# Rhodotorula toruloides RHTO_07353, Aspartate aminotransferase

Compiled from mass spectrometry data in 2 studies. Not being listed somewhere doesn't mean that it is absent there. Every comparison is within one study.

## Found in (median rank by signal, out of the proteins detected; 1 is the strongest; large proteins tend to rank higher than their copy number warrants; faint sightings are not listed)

- cultured cells; rank 520 of 3000 (2 studies, 500 to 540)

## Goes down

- 120 h stationary phase vs 48 h exponential phase, in Rhodotorula toruloides cells grown on xylose in batch bioreactors: 2-fold (n=3)
- 168 h late stationary phase vs 48 h exponential phase, in Rhodotorula toruloides cells grown on xylose in batch bioreactors: 2.4-fold (n=3)